Title: Glucose-6-phosphate 1-dehydrogenase (zwf) in Bacillus subtilis

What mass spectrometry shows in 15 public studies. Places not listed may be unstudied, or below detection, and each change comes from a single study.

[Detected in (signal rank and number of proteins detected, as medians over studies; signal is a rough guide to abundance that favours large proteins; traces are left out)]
- spores and germinating cells  no. 73 of 1500 (1 study)
- pellicle biofilm  no. 110 of 2500 (1 study)
- spores  no. 180 of 1500 (2 studies, 99 to 250)
- cultured cells  no. 240 of 1600 (9 studies, middle half 150 to 240)

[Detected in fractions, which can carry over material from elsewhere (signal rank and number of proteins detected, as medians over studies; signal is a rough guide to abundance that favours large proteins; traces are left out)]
- cultured cells, soluble fraction  no. 130 of 1700 (1 study)
- cultured cells, cytosol  no. 140 of 930 (2 studies, 130 to 140)

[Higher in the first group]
- 3% ethanol (60 min) vs untreated [Bacillus subtilis PY79 wild-type cells]: 1.6x (n=3)